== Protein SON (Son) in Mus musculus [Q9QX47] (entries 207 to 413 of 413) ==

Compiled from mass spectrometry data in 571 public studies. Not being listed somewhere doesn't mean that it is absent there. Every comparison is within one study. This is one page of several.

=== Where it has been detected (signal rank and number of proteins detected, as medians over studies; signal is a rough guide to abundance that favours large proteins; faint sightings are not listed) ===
- thalamus	no. 2900 of 8800 (1 study)
- splenic red pulp macrophages	no. 2500 of 6400 (1 study)
- reprogrammed hepatocytes	no. 1900 of 3800 (1 study)
- gonadal white adipocytes	no. 2700 of 7600 (1 study)
- heart	no. 2200 of 4800 (10 studies, middle half 1700 to 2600)
- prefrontal cortex	no. 2500 of 6200 (3 studies, 1900 to 3300)
- Purkinje cells	no. 1600 of 2600 (1 study)
- cerebral cortex	no. 2600 of 6600 (9 studies, middle half 1900 to 3200)
- brain	no. 2500 of 6000 (25 studies, middle half 1900 to 3000)
- small cell lung cancer cells	no. 2400 of 5700 (1 study)
- astrocytes	no. 2700 of 6800 (2 studies, 1300 to 4000)
- osteoclasts	no. 1900 of 3400 (1 study)
- diaphragm	no. 2500 of 6100 (1 study)
- muscle	no. 1900 of 3500 (1 study)
- cerebral microvessels	no. 1600 of 2300 (1 study)
- lung neutrophils	no. 2100 of 4000 (2 studies, 1600 to 2500)
- KP-1 cells	no. 2000 of 3600 (1 study)
- subcutaneous white adipose tissue	no. 2800 of 7100 (2 studies, 2100 to 3600)
- preosteoclasts	no. 2500 of 5600 (1 study)
- bone marrow-derived dendritic cells	no. 1900 of 3200 (1 study)
- visceral adipose tissue	no. 2700 of 6300 (2 studies, 2100 to 3400)
- sperm	no. 2300 of 4200 (1 study)
- back skin	no. 2100 of 3600 (1 study)
- C2C12 myotubes	no. 2600 of 5400 (2 studies, 2300 to 2900)
- embryonic cerebral cortex	no. 2800 of 6200 (2 studies, 2600 to 3000)
- MIN6 cells	no. 2700 of 5600 (2 studies, 2100 to 3400)
- RAW264.7 cells (Mus musculus with Streptococcus suis)	no. 1900 of 2800 (1 study)
- blood myeloid cells	no. 2900 of 6000 (1 study)
- subcutaneous adipose tissue	no. 2900 of 6200 (2 studies, 2600 to 3300)
- peritoneal macrophages	no. 3100 of 6800 (1 study)
- striatum	no. 3200 of 7200 (4 studies, 1800 to 3800)
- cultured microglia	no. 3200 of 7000 (1 study)
- hippocampus	no. 2900 of 6000 (17 studies, middle half 2200 to 3500)
- brown adipose tissue	no. 3000 of 6000 (5 studies, 1500 to 4100)
- mixed forebrain culture	no. 2300 of 3300 (1 study)
- sciatic nerve	no. 3200 of 6700 (4 studies, 1800 to 4300)
- dorsal root ganglion	no. 3500 of 7900 (3 studies, 2700 to 3800)
- adipose tissue	no. 3300 of 6500 (1 study)
- hippocampal neurons	no. 3500 of 7300 (2 studies, 2800 to 4200)
- olfactory bulb	no. 2500 of 3600 (3 studies, 740 to 2800)
- calvarial osteoblasts	no. 2900 of 4800 (1 study)
- KPK cells	no. 2500 of 3700 (1 study)
- pericytes	no. 3000 of 5000 (1 study)
- heart left ventricle	no. 3100 of 5100 (1 study)
- circle of Willis	no. 2800 of 4000 (1 study)
- epididymal white adipose tissue	no. 3500 of 6200 (3 studies, 2800 to 4600)
- right ventricle	no. 3100 of 4800 (2 studies, 3100 to 3200)
- left ventricle	no. 3200 of 4700 (2 studies)
- hypothalamus	no. 4000 of 7100 (3 studies, 3900 to 4400)
- aorta	no. 3300 of 4800 (1 study)
- right atrium	no. 3600 of 5500 (2 studies, 3500 to 3800)
- cortex	no. 4200 of 6700 (1 study)

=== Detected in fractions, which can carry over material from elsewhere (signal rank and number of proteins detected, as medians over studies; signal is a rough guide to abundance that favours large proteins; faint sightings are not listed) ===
- liver, pericentric heterochromatin	no. 34 of 2100 (1 study)
- liver, nucleus	no. 52 of 2800 (1 study)
- forebrain excitatory neurons, nucleus	no. 75 of 2100 (1 study)
- brain, pericentric heterochromatin	no. 91 of 2800 (1 study)
- brain, nucleus	no. 96 of 3100 (1 study)
- pluripotent stem cells, chromatin	no. 160 of 5600 (1 study)
- early differentiated embryonic stem cells, chromatin	no. 170 of 4200 (1 study)
- embryonic stem cells, chromatin	no. 170 of 3400 (6 studies, 120 to 500)
- epiblast stem cells, chromatin	no. 240 of 4000 (1 study)
- embryonic fibroblasts, chromatin gradient fraction 2	no. 180 of 1900 (1 study)
- testis, 80S ribosomes	no. 150 of 1300 (1 study)
- induced regulatory T cells, cell surface	no. 210 of 2400 (1 study)
- pachytene/diplotene/diakinesis spermatocytes, chromatin	no. 220 of 2000 (1 study)
- stem cells, chromatin	no. 340 of 4600 (1 study)
- iKras PDAC cells, RNA-bound proteins (OOPS interface)	no. 270 of 2200 (1 study)
- embryonic stem cells, mitotic chromosomes	no. 480 of 3100 (1 study)
- prostate dorsolateral lobe, extracellular matrix	no. 320 of 1200 (1 study)
- embryonic stem cells, nuclear extract	no. 560 of 3200 (2 studies, 340 to 780)
- leptotene/zygotene spermatocytes, chromatin	no. 450 of 1700 (1 study)
- embryonic fibroblasts, chromatin gradient fraction 4	no. 510 of 1900 (1 study)
- embryonic stem cells, nucleus	no. 790 of 4200 (3 studies, 440 to 1100)
- heart, decellularized extracellular matrix	no. 660 of 2600 (1 study)
- pancreas, soluble fraction	no. 920 of 4000 (1 study)
- liver, nuclear extract	no. 1200 of 6500 (1 study)
- cerebral cortex, synaptoneurosomes	no. 1400 of 8600 (1 study)
- C2C12 cells, nucleus	no. 1200 of 5800 (1 study)
- retina outer nuclear layer, outer nuclear layer	no. 940 of 3200 (1 study)
- liver, post-nuclear supernatant	no. 1100 of 3800 (1 study)
- bone marrow, membranes	no. 1600 of 8500 (1 study)
- mesothelial cells, membranes	no. 1400 of 6000 (1 study)
- kidney, nuclear extract	no. 1600 of 7200 (1 study)
- retina, membranes	no. 1200 of 4200 (1 study)
- small intestinal epithelial cells, membranes	no. 1800 of 6400 (1 study)

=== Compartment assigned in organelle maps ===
- nucleus, non-chromatin	E14TG2a cells
- nucleus, including nuclear pore complex	cortical neurons

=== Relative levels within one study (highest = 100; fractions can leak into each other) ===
- glomerular endothelial cells 100, mesangial cells 61, podocytes 26
- blastocyst 100, morula 73, 8-cell embryo 65, 4-cell embryo 55, down to MII oocytes 23
- microglia 100, BV-2 cells 24, cultured microglia 21
- liver 100, small intestine 96, kidney 79, large intestine 71, down to heart 31
- paw skin 100, dorsal root ganglion 48, dorsal spinal cord 40, sciatic nerve 35
- fractions of neural stem cells: nucleus 100, whole 28, cytosol 15
- cerebellum 100, olfactory bulb 60, frontal cortex 58, hippocampus 54, down to striatum 44

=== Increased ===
- activated vs naive, in primary B cells from mouse lymph nodes: 1.5x (n=3)
- blastocyst vs full-grown oocyte, in blastocysts from C57BL/6J female x PWK/PhJ male mice, cultured in vitro from 8-cell embryos vs full-grown oocytes of C57BL/6J female mice: quantified only in Blastocyst (n=2)
- DSS colitis day 10 vs healthy, in decellularized extracellular matrix of colon from mice: 1.6x (n=5)
- CYLD-deficient vs wild-type, day 3 of reprogramming, in mouse embryonic fibroblasts and early iPSC colonies during reprogramming with Yamanaka factors: 1.7x (n=3)
- CYLD-deficient vs wild-type, day 4 of reprogramming, in mouse embryonic fibroblasts and early iPSC colonies during reprogramming with Yamanaka factors: 1.6x (n=3)
- sepsis-associated acute kidney injury vs sepsis without kidney injury, both 24 h after LPS, in kidney of adult male C57BL/6 mice: 1.6x (n=6)
- late 2-cell embryo vs late 1-cell embryo, in mouse oocytes and preimplantation embryos: 1.6x (n=3)
- Apc/Smad4 intestinal cancer cachexia vs wild-type littermates, females, in liver of C57BL/6N-background mice: 1.8x (n=2)
- osmotic stress (sucrose 450 mosm/L, 24 h) vs control medium, both Bpgm knockdown, in mouse embryonic fibroblast (MEF) cells: 1.5x (n=5)
- 4F mini-oocytes (day 21) vs in vivo fully grown oocytes, in oocyte-like cells (mini-oocytes) induced in culture from mouse embryonic stem cells vs fully grown oocytes collected from ovaries of mice: 5.6x (n=3)
- 8F mini-oocytes (day 21) vs in vivo fully grown oocytes, in oocyte-like cells (mini-oocytes) induced in culture from mouse embryonic stem cells vs fully grown oocytes collected from ovaries of mice: 3.7x (n=3)
- early pachytene vs zygotene spermatocytes, in sorted male germ cells from mouse testis: 1.9x (n=3)

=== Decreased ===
- trametinib plus nintedanib (3 days) vs untreated, in secreted proteins in concentrated culture supernatant of mouse 9091 pancreatic cancer cells: 2x (n=3)
- trametinib plus nintedanib (7 days) vs untreated, in secreted proteins in concentrated culture supernatant of mouse 9091 pancreatic cancer cells: 2.2x (n=3)
- Compound 27 Elovl1 inhibitor (5 days) vs vehicle, in cytoplasmic fraction of bone marrow cells from INR leukemic mice co-cultured with bone marrow endothelial cells: 1.6x (n=3)
- Compound 27 Elovl1 inhibitor (7 days) vs vehicle, in membrane fraction of bone marrow cells from INR leukemic mice co-cultured with bone marrow endothelial cells: 1.5x (n=3)
- 4 weeks vs 1 week of age, in brain of C57BL/6J mice: 1.6x (n=9)
- 2i + LIF medium vs serum + LIF medium, in chromatin purified by SPACE from 46C mouse embryonic stem cells: 1.5x (n=2)
- 50 nM rapamycin (40 h) vs DMSO in Ctu1 knockout cells, in mouse EPP2 pancreatic cancer cells with doxycycline-induced Cas9: 1.5x (n=5)
- day 4 neutrophils vs day 0 progenitors, control cells, in neutrophils differentiated from mouse Hoxb8 cells for 4 days vs mouse Hoxb8 cell-derived progenitors, before differentiation: 1.7x (n=3)
- 4 weeks vs 1 week of age, in kidney of C57BL/6J mice: 1.6x (n=10)
- postnatal day 1 vs embryonic day 15.5, wild type, in whole lenses of postnatal day 1 C57BL/6J mice vs whole lenses of embryonic day 15.5 C57BL/6J mice: 1.4x (n=3)
- postnatal day 15 vs day 10, in oocytes isolated from mouse ovaries: 2.3x (n=6)
- beta-cell Vps41 knockout vs floxed control, in pancreatic islets of female mice: 1.5x (n=3)

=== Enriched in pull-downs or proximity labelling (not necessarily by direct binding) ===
- UV cross-linked vs non-cross-linked, wild type, in RNA-bound peptides from brain cells of 12-week-old wild-type and R6/2 Huntington's disease model mice: 7.1x (n=5)
- UV cross-linked vs non-cross-linked, R6/2 model, in RNA-bound peptides from brain cells of 12-week-old wild-type and R6/2 Huntington's disease model mice: 9.4x (n=5)
- IRSp53-GFP pull-down vs GFP alone, both untreated, in anti-GFP pull-downs from mouse CAD cells: quantified only in IRSp53 untreated (n=5)
- anti-GR pull-down vs IgG pull-down, in wild-type cells, in anti-GR ChIP pull-downs from mouse embryonic fibroblasts: quantified only in wild-type GR (n=3)
- BirA*-Roquin-1 pull-down vs BirA* alone, in streptavidin pull-downs of BirA*-fusion proximity labeling in mouse embryonic fibroblasts (MEFs): 6.4x (n=4)
- SPIC-GFP pull-down vs wild-type control pull-down, 2i inhibitors and LIF for 3 days, in anti-GFP pull-downs from nuclear extracts of mouse E14 embryonic stem cells: 4.8x (n=3)
- TRF2 ChIP vs IgG ChIP, in ChIP pull-downs of crosslinked chromatin from mouse R1E embryonic stem cells: 64x (n=4)
- HRP-coated E. coli phagosome labeling vs unlabeled E. coli control, in phagosome lumen proximity-labeling pull-downs from immortalized mouse bone marrow-derived macrophages: quantified only in HRP E. coli (n=3)
- TRF2 ChIP vs IgG ChIP, in ChIP pull-downs of crosslinked chromatin from mouse liver: 630x (n=4)
- RACK2 pull-down vs beads without RACK2, both with 10 uM KIKIC peptide, in pull-downs with avidin beads from mouse liver lysate: 2x (n=2)
- anti-ARGLU1 pull-down vs IgG, both dexamethasone-treated, in RIME antibody pull-downs from mouse Neuro-2a cells: 96x (n=2)
- MCM2-TurboID pull-down vs control, in streptavidin pull-downs of biotinylated proteins from S-phase synchronized mouse NIH3T3 cells: 2.1x (n=2)
- FLAG-Trnp1 pull-down vs untagged Trnp1 control, in anti-FLAG pull-downs from nuclear extracts of mouse P19 cells expressing Trnp1: quantified only in FLAG-Trnp1 (n=3)
- poly(A:U) vs poly(U), in nucleic acid affinity pull-downs from lysates of mouse RAW 264.7 macrophages: 3x (n=4)
- EED pull-down from wild-type vs Eed knockout cells, in anti-EED pull-downs from mouse trophoblast stem cells: 4.2x (n=3)

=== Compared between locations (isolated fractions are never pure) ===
- brain capillary fraction vs whole brain lysate, in Mus musculus: 2.5x higher (n=4)
- isolated brain endothelial cells vs full brain tissue, in Mus musculus: 15x higher (n=4)
- cerebellum vs frontal cortex, in Mus musculus: 1.6x higher (n=8)
- distal vs proximal colon epithelium, in Mus musculus: 1.7x lower (n=4)
- BFP-positive vs reporter-negative cells, in FACS-sorted cells from mouse embryonic stem cell-derived gastruloids: 1.6x lower (n=3)
- RFP-positive vs reporter-negative cells, in FACS-sorted cells from mouse embryonic stem cell-derived gastruloids: 1.6x lower (n=3)
- kidney vs brain, in Mus musculus: 1.5x higher (n=2)
- liver vs brain, in Mus musculus: 1.3x higher (n=2)
- lung vs liver, ZT7, in Mus musculus nuclear extract: 2.6x lower (n=3)
- mesangial cells vs endothelial cells, in Mus musculus: 1.6x lower (n=5)
- nucleus vs whole cell input, in mouse neural stem cells: 3.6x higher (n=4)
- nucleus vs cytosol, in mouse neural stem cells: 6.5x higher (n=4)
- podocytes vs endothelial cells, in Mus musculus: 3.9x lower (n=5)
- outer nuclear layer vs photoreceptor segments, in control mice, in Mus musculus: 15x higher (n=6)
- TIS vs parental cell lysate, in Mus musculus T-cell blasts: quantified only in CD4 T cells (n=3)
- exosomes vs parental cell lysate, in Mus musculus T-cell blasts: 7.4x lower (n=3)
- TIS vs parental cell lysate, in Mus musculus T-cell blasts: quantified only in CD8 T cells (n=3)
- exosomes vs parental cell lysate, in Mus musculus T-cell blasts: quantified only in CD8 T cells (n=3)

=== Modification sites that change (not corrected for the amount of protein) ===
- S1021 phosphorylation (Q9QX47): insulin (100 nM, 10 min) vs no insulin, in control cells, in mouse 3T3-L1 adipocytes differentiated in culture: 4.6x higher (n=6)
- S1021 phosphorylation (Q9QX47): insulin (100 nM, 10 min) vs no insulin, in dexamethasone-treated cells, in mouse 3T3-L1 adipocytes differentiated in culture: 4x higher (n=4)
- S1021 phosphorylation (Q9QX47): insulin (100 nM, 10 min) vs no insulin, in MPQ-treated cells, in mouse 3T3-L1 adipocytes differentiated in culture: 5.4x higher (n=4)
- S1021 phosphorylation (Q9QX47): insulin (100 nM, 10 min) vs no insulin, in antimycin A-treated cells, in mouse 3T3-L1 adipocytes differentiated in culture: 3.5x higher (n=4); this study has 3 more such comparisons
- S1021 phosphorylation (Q9QX47): etoposide (0.5 µM, 4 h) vs untreated, in mouse embryonic stem cells grown in SILAC medium: 2x lower (n=2)
- S1071 phosphorylation (Q9QX47): etoposide (0.5 µM, 4 h) vs untreated, in mouse embryonic stem cells grown in SILAC medium: 1.7x lower (n=2)
- S1723 phosphorylation (Q9QX47): dexamethasone vs untreated, both insulin-stimulated, in mouse 3T3-L1 adipocytes differentiated in culture: 1.6x higher (n=4)
- S1727 phosphorylation (Q9QX47): dexamethasone vs untreated, both unstimulated, in mouse 3T3-L1 adipocytes differentiated in culture: 2.5x higher (n=4)
- S1727 phosphorylation (Q9QX47): ruxolitinib and EPO vs EPO alone, wild-type JAK2, in mouse Ba/F3 pro-B cells expressing JAK2: 1.9x higher (n=4)
- S1728 phosphorylation (Q9QX47): dexamethasone vs untreated, both unstimulated, in mouse 3T3-L1 adipocytes differentiated in culture: 1.6x higher (n=4)
- S1807 phosphorylation (Q9QX47): JAK2 V617F vs wild-type JAK2, both untreated, in mouse Ba/F3 pro-B cells expressing JAK2: 1.7x higher (n=4)
- S1808 phosphorylation (Q9QX47): JAK2 V617F vs wild-type JAK2, both untreated, in mouse Ba/F3 pro-B cells expressing JAK2: 1.7x higher (n=4)
- S1808 phosphorylation (Q9QX47): 32 °C vs 37 °C, both in 350 mOsm/l medium, in quiescent primary lung fibroblasts from mice, grown to confluence in culture: 2.7x higher (n=2)
- S1854+S1856 phosphorylation (Q9QX47): TrkC D240A;D242A knock-in vs wild type, in cortex of 4-6 week-old mice: 1.6x lower (n=4)
- S1973 phosphorylation (Q9QX47): day 3 vs day 1 after plating, Erk1 R84H, in mouse NIH3T3 cell clones stably expressing human Erk1: 4.6x higher (n=3)
- S1973 and/or S1975 phosphorylation (Q9QX47): chronic insulin vs untreated, both insulin-stimulated, in mouse 3T3-L1 adipocytes differentiated in culture: 2x lower (n=4)
- S1973 and/or S1975 phosphorylation (Q9QX47): dexamethasone vs untreated, both insulin-stimulated, in mouse 3T3-L1 adipocytes differentiated in culture: 2.1x higher (n=4)
- S1975 phosphorylation (Q9QX47): wild-type ULK1 vs kinase-dead ULK1, in mouse embryonic fibroblast lysate immobilized on beads, on-bead in vitro kinase assay: 31x higher (n=3)
- S1977 phosphorylation (Q9QX47): chronic insulin vs untreated, both insulin-stimulated, in mouse 3T3-L1 adipocytes differentiated in culture: 2.1x lower (n=4)
- S1977 phosphorylation (Q9QX47): dexamethasone vs untreated, both insulin-stimulated, in mouse 3T3-L1 adipocytes differentiated in culture: 1.9x higher (n=4)
- S1977 phosphorylation (Q9QX47): dexamethasone vs untreated, both unstimulated, in mouse 3T3-L1 adipocytes differentiated in culture: 2x higher (n=4)
- S1977 phosphorylation (Q9QX47): day 3 vs day 1 after plating, Erk1 R84H, in mouse NIH3T3 cell clones stably expressing human Erk1: 5.5x higher (n=3)
- S1979 phosphorylation (Q9QX47): dexamethasone vs untreated, both insulin-stimulated, in mouse 3T3-L1 adipocytes differentiated in culture: 15x higher (n=4)
- S1979 phosphorylation (Q9QX47): antimycin A vs untreated, both insulin-stimulated, in mouse 3T3-L1 adipocytes differentiated in culture: 6.3x higher (n=4)
- S2027 phosphorylation (Q9QX47): 4OHT induction of cRAF-ErT2 (2 h) vs non-induced, both with DMSO, in Erk1-knockout, Erk2-null mouse embryonic stem cells expressing analogue-sensitive Erk2 Q103A and inducible cRAF-ErT2: 1.3x lower (n=3)
- S2027 phosphorylation (Q9QX47): 32 °C vs 37 °C, both in 350 mOsm/l medium, in quiescent primary lung fibroblasts from mice, grown to confluence in culture: 1.6x higher (n=2)
- S2027 and/or S2029 and/or S2031 phosphorylation (Q9QX47): chronic insulin vs untreated, both insulin-stimulated, in mouse 3T3-L1 adipocytes differentiated in culture: 1.9x lower (n=4)
- S2027 and/or S2029 and/or S2031 phosphorylation (Q9QX47): dexamethasone vs untreated, both insulin-stimulated, in mouse 3T3-L1 adipocytes differentiated in culture: 1.9x higher (n=4)
- S2027 and/or S2029 and/or S2031 phosphorylation (Q9QX47): TNF vs untreated, both insulin-stimulated, in mouse 3T3-L1 adipocytes differentiated in culture: 1.8x lower (n=4)
- S2027 and/or S2029 and/or S2031 phosphorylation (Q9QX47): dexamethasone vs untreated, both unstimulated, in mouse 3T3-L1 adipocytes differentiated in culture: 2x higher (n=4)
- S2031 phosphorylation (Q9QX47): 4OHT induction of cRAF-ErT2 (2 h) vs non-induced, both with DMSO, in Erk1-knockout, Erk2-null mouse embryonic stem cells expressing analogue-sensitive Erk2 Q103A and inducible cRAF-ErT2: 1.4x lower (n=3)
- S2031 phosphorylation (Q9QX47): 32 °C vs 37 °C, both in 350 mOsm/l medium, in quiescent primary lung fibroblasts from mice, grown to confluence in culture: 1.6x higher (n=2)
- S2038 and/or T2040 phosphorylation (Q9QX47): chronic insulin vs untreated, both insulin-stimulated, in mouse 3T3-L1 adipocytes differentiated in culture: 2.1x lower (n=4)
- S2038 and/or T2040 phosphorylation (Q9QX47): dexamethasone vs untreated, both insulin-stimulated, in mouse 3T3-L1 adipocytes differentiated in culture: 2.1x higher (n=4)
- S2038 and/or T2040 phosphorylation (Q9QX47): TNF vs untreated, both insulin-stimulated, in mouse 3T3-L1 adipocytes differentiated in culture: 1.6x lower (n=4)
- S2038 and/or T2040 phosphorylation (Q9QX47): dexamethasone vs untreated, both unstimulated, in mouse 3T3-L1 adipocytes differentiated in culture: 1.9x higher (n=4)
- S2047 and/or S2049 phosphorylation (Q9QX47): chronic insulin vs untreated, both insulin-stimulated, in mouse 3T3-L1 adipocytes differentiated in culture: 1.9x lower (n=4)
- S2047 and/or S2049 phosphorylation (Q9QX47): dexamethasone vs untreated, both insulin-stimulated, in mouse 3T3-L1 adipocytes differentiated in culture: 1.8x higher (n=4)
- S2047 and/or S2049 phosphorylation (Q9QX47): TNF vs untreated, both insulin-stimulated, in mouse 3T3-L1 adipocytes differentiated in culture: 1.6x lower (n=4)
- S2047 and/or S2049 phosphorylation (Q9QX47): dexamethasone vs untreated, both unstimulated, in mouse 3T3-L1 adipocytes differentiated in culture: 1.9x higher (n=4)
- S2147 phosphorylation (Q9QX47): Ybx1 shRNA knockdown vs non-targeting shRNA, in mouse Ba/F3 pro-B cells expressing JAK2 V617F: 1.8x lower (n=4)
- S2147 phosphorylation (Q9QX47): compound 258 (30 min) vs vehicle (30 min), in muscle bundles of mice: 9.1x higher (n=5)
- S2375 phosphorylation (Q9QX47): cisplatin (5 µM, 4 h) vs untreated, in mouse embryonic stem cells grown in SILAC medium: 1.5x higher (n=6)
- S2375 phosphorylation (Q9QX47): etoposide (0.5 µM, 4 h) vs untreated, in mouse embryonic stem cells grown in SILAC medium: 1.7x lower (n=2)
- S256 phosphorylation (Q9QX47): dexamethasone vs untreated, both insulin-stimulated, in mouse 3T3-L1 adipocytes differentiated in culture: 1.5x higher (n=4)
- S256 phosphorylation (Q9QX47): dexamethasone vs untreated, both unstimulated, in mouse 3T3-L1 adipocytes differentiated in culture: 1.6x higher (n=4)
- S256 phosphorylation (Q9QX47): EPO vs untreated, wild-type JAK2, in mouse Ba/F3 pro-B cells expressing JAK2: 1.7x lower (n=4)
- S256 phosphorylation (Q9QX47): ruxolitinib and EPO vs EPO alone, wild-type JAK2, in mouse Ba/F3 pro-B cells expressing JAK2: 2.1x higher (n=4)
- S256 phosphorylation (Q9QX47): pilocarpine-induced status epilepticus vs mock treatment, both 24 h after, diazepam given to both, in hippocampus of adult male C57BL/6N mice: 1.3x higher (n=4)
- S55 phosphorylation (Q9QX47): EPO vs untreated, wild-type JAK2, in mouse Ba/F3 pro-B cells expressing JAK2: 1.9x higher (n=4)
- S94 phosphorylation (Q9QX47): dexamethasone vs untreated, both unstimulated, in mouse 3T3-L1 adipocytes differentiated in culture: 1.7x higher (n=4)
- S94 phosphorylation (Q9QX47): 4OHT induction of cRAF-ErT2 (2 h) vs non-induced, both with DMSO, in Erk1-knockout, Erk2-null mouse embryonic stem cells expressing analogue-sensitive Erk2 Q103A and inducible cRAF-ErT2: 1.7x higher (n=3)
- S94 phosphorylation (Q9QX47): 1-NM-PP1 vs DMSO pretreatment, both with 4OHT induction, in Erk1-knockout, Erk2-null mouse embryonic stem cells expressing analogue-sensitive Erk2 Q103A and inducible cRAF-ErT2: 1.7x lower (n=3)
- T97 phosphorylation (Q9QX47): 32 °C vs 37 °C, both in 350 mOsm/l medium, in quiescent primary lung fibroblasts from mice, grown to confluence in culture: 1.5x lower (n=2)
- Y923 phosphotyrosine (Q9QX47): Fgfr2 lacking exon 18 vs full-length Fgfr2, in mouse NMuMG mammary epithelial cells stably expressing the indicated construct: 3.9x lower (n=3)
- Y944 phosphotyrosine (Q9QX47): Fgfr2 lacking exon 18 vs full-length Fgfr2, in mouse NMuMG mammary epithelial cells stably expressing the indicated construct: 7x lower (n=3)